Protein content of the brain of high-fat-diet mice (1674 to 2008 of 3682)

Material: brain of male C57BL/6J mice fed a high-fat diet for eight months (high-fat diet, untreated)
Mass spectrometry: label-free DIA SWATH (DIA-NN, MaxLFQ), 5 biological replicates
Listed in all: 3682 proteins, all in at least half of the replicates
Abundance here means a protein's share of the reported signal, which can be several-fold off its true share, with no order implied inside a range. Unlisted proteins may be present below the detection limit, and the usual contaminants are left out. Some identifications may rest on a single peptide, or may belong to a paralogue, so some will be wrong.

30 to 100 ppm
Gene	Accession
Abca17	E9PX95
Abce1	P61222
Abcf1	Q6P542
Abcf2	Q99LE6
Acadvl	P50544
Aco1	P28271
Acy1	Q99JW2
Acyp2	P56375
Adcy9	P51830
Adgrl1	Q80TR1
Adgrl3	Q80TS3
Adprs	Q8CG72
Adsl	P54822
Agpat1	O35083
Ak2	Q9WTP6
Akap7	Akap7
Akr1b8	P45377
Akr7a2	Q8CG76
Alad	P10518
Aldh18a1	Q9Z110
Aldh3a2	P47740
Alg2	Q9DBE8
Amer2	Q8CCJ4
Amn1	B8JKV0
Ampd2	Q9DBT5
Ankrd63	A2ARS0
Anp32b	Q9EST5
Ap1m1	P35585
Ap1s1	P61967
Apoa2	P09813
Arcn1	Q5XJY5
Arf1	P84078
Arf3	P61205
Arf4	P61750
Arf5	P84084
Arhgap32	Q811P8
Arl6ip1	Q9JKW0
Armc1	Q9D7A8
Asah1	Q9WV54
Asl	Q91YI0
Astn1	Q61137
Atg3	Q9CPX6
Atpaf1	Q811I0
Bcs1l	Q9CZP5
Bola2	Q8BGS2
C1qc	Q02105
Cab39l	Q9DB16
Cacnb3	P54285
Cacng2	O88602
Cacng3	Q9JJV5
Calu	O35887
Camk1	Q91YS8
Capns1	O88456
Carhsp1	Q9CR86
Cat	P24270
Cbr4	Q91VT4
Ccar2	Q8VDP4
Ccdc177	Q3UHB8
Ccsap	Q8QZT2
Cdc23	Q8BGZ4
Cdkn2c	Q60772
Cds2	Q99L43
Cenpv	Q9CXS4
Cep170	Q6A065
Chat	Q03059
Cisd2	Q9CQB5
Cit	P49025
Clip1	Q922J3
Clpp	O88696
Clptm1	Q8VBZ3
Cnbp	P53996
Cnksr2	Q80YA9
Cnn3	Q9DAW9
Cntfr	O88507
Copb2	O55029
Copg2	Q9QXK3
Cpne1	Q8C166
Cpne4	Q8BLR2
Crat	P47934
Cryl1	Q99KP3
Ctbp2	P56546
Cul2	Q9D4H8
Cul3	Q9JLV5
Cyria	Q8BHZ0
Cyth2	P63034
Dbt	P53395
Ddx3x	Q62167
Dhx15	O35286
Dip2b	Q3UH60
Dlgap4	B1AZP2
Dnajc8	Q6NZB0
Dsp	E9Q557
Dync1i2	O88487
Ech1	O35459
Eftud2	O08810
Eif3b	Q8JZQ9
Eif3e	P60229
Eif4e	P63073
Eif4g1	Q6NZJ6
Eif6	O55135
Elavl2	Q60899
Elavl3	Q60900
Elfn2	Q68FM6
Ensa	P60840
Ephx1	Q9D379
Epn2	Q8CHU3
Eprs1	Q8CGC7
Ergic1	Q9DC16
Esyt1	Q3U7R1
Exoc4	O35382
Exoc5	Q3TPX4
Exog	Q8C163
Faah	O08914
Fam169a	Q5XG69
Fam171a2	A2A699
Fam177a1	Q8BR63
Farp1	F8VPU2
Fbl	P35550
Fbll1	Q80WS3
Fubp1	Q91WJ8
Gabrb1	P50571
Gar1	Q9CY66
Gas7	Q60780
Gatd1	Q8BFQ8
Gde1	Q9JL56
Ggt7	Q99JP7
Gng10	Q9CXP8
Gpr37l1	Q99JG2
Grcc10	O35127
Grik2	P39087
Grk2	Q99MK8
Gsk3a	Q2NL51
Gspt1	Q8R050
Gss	P51855
Gsta3	P30115
Gyg1	Q9R062
H1-4	P43274
Hcfc1	Q61191
Hepacam	Q640R3
Hint3	Q9CPS6
Hmox2	O70252
Hnrnph2	P70333
Hpx	Q91X72
Hsd17b12	O70503
Hsd17b8	P50171
Hsdl1	Q8BTX9
Hspb1	P14602
Htt	P42859
Impdh2	P24547
Isca2	Q9DCB8
Ist1	Q9CX00
Itm2c	Q91VK4
Itsn1	Q9Z0R4
Kcna4	Q61423
Kctd16	Q5DTY9
Kif5b	Q61768
Lars1	Q8BMJ2
Lin7b	O88951
Lpgat1	Q91YX5
Lsm3	P62311
Lypla1	P97823
Lysmd1	Q9D0E3
Map1s	Q8C052
Mapre1	Q61166
Marcks	P26645
Mccc1	Q99MR8
Mcee	Q9D1I5
Mdp1	Q9D967
Me2	Q99KE1
Mecr	Q9DCS3
Mmab	Q9D273
Mmut	P16332
Mpi	Q924M7
Mpp1	P70290
Mrps36	Mrps36
Mrtfb	P59759
Mt-Cyb	P00158
Mtdh	Q80WJ7
Mthfd1l	Q3V3R1
Mtmr1	Q9Z2C4
Mtor	Q9JLN9
Mtx1	P47802
Mvk	Q9R008
Mydgf	Q9CPT4
Nagk	Q9QZ08
Nceh1	Q8BLF1
Ndrg1	Q62433
Nebl	Nebl
Nfs1	Q9Z1J3
Nid2	O88322
Nln	Q91YP2
Nmt1	O70310
Nos1	Q9Z0J4
Nudc	O35685
Nudcd3	Q8R1N4
Numb	Q9QZS3
Ociad1	Q9CRD0
Osbp	Q3B7Z2
Osbpl8	B9EJ86
Padi2	Q08642
Paip1	Q8VE62
Palm2	Palm2
Pck2	Q8BH04
Pdap1	Q3UHX2
Pde10a	Q8CA95
Pdk1	Q8BFP9
Pgm3	Q9CYR6
Picalm	Q7M6Y3
Pir	Q9D711
Pitpnc1	Q8K4R4
Pkp4	Q68FH0
Plpbp	Q9Z2Y8
Pls3	Q99K51
Pnpo	Q91XF0
Ppp1r12a	Q9DBR7
Ppp1r1a	Q9ERT9
Prkaca	P05132
Prkcd	P28867
Prrt1	O35449
Psap	Q61207
Psmd4	O35226
Psmd9	Q9CR00
Psme1	P97371
Psmf1	Q8BHL8
Ptdss1	Q99LH2
Ptpn11	P35235
Ptprd	Q64487
Qki	Q9QYS9
Rab11fip5	Q8R361
Rab12	P35283
Rab4b	Q91ZR1
Rab5b	P61021
Rab9a	Q9R0M6
Rabggta	Q9JHK4
Rac3	P60764
Rapgef4	Q9EQZ6
Rbp1	Q00915
Rcc1	Q8VE37
Rdh14	Q9ERI6
Reep2	Q8VCD6
Ret	P35546
Rgs17	Q9QZB0
Rgs20	Q9QZB1
Rgs7bp	Q8BQP9
Rheb	Q921J2
Rlbp1	Q9Z275
Rpl23a	P62751
Rpl27	P61358
Rpl6	P47911
Rpn1	Q91YQ5
Rps23	P62267
Ruvbl2	Q9WTM5
Ryr2	E9Q401
Sae1	Q9R1T2
Safb	D3YXK2
Sarnp	Q9D1J3
Sbds	P70122
Scai	Q8C8N2
Sdcbp	O08992
Sec23a	Q01405
Selenbp1	P17563
Serpinb1a	Q9D154
Sez6l2	Q4V9Z5
Sf3b3	Q921M3
Sgtb	Q8VD33
Sh3gl3	Q62421
Shisa6	Q3UH99
Shroom2	A2ALU4
Sik3	Q6P4S6
Slc1a4	O35874
Slc27a1	Q60714
Slc32a1	O35633
Slc39a10	Q6P5F6
Slc9a1	Q61165
Smarcc2	Q6PDG5
Sms	P97355
Snrpd1	P62315
Snta1	Q61234
Snx1	Q9WV80
Srgap3	Q812A2
Srsf10	Q9R0U0
Ssb	P32067
Ssr1	Q9CY50
Stk39	Q9Z1W9
Strip1	Q8C079
Strn4	P58404
Stub1	Q9WUD1
Stxbp5l	Q5DQR4
Sumo1	P63166
Svip	Q3UZP4
Syne1	Q6ZWR6
Synj2bp	Q9D6K5
Syt12	Q920N7
Syt17	Q920M7
Taok1	Q5F2E8
Tbc1d24	Q3UUG6
Tbca	P48428
Thop1	Q8C1A5
Tiam2	Q6ZPF3
Timm10	P62073
Timm10b	Q9WV96
Timm22	Q9CQ85
Timm29	Q8BGX2
Tmed9	Q99KF1
Tmem30a	Q8VEK0
Tnnc2	P20801
Tnpo3	Q6P2B1
Tomm34	Q9CYG7
Tra2a	Q6PFR5
Trappc10	Q3TLI0
Tsc2	Q61037
Tsg101	Q61187
Ttc1	Q91Z38
Ttc7b	E9Q6P5
Uba2	Q9Z1F9
Ubap2l	Q80X50
Ube2v2	Q9D2M8
Ube3a	O08759
Ubr4	A2AN08
Uros	P51163
Usp15	Q8R5H1
Usp7	Q6A4J8
Vcl	Q64727
Vma21	Q78T54
Vps13a	Q5H8C4
Vps18	Q8R307
Vps45	P97390
Vps52	Q8C754
Vwa5a	Q99KC8
Wbp2	P97765
Wdr48	Q8BH57
Wdr77	Q99J09
Xpo7	Q9EPK7
Xxylt1	Q3U4G3
Zadh2	Zadh2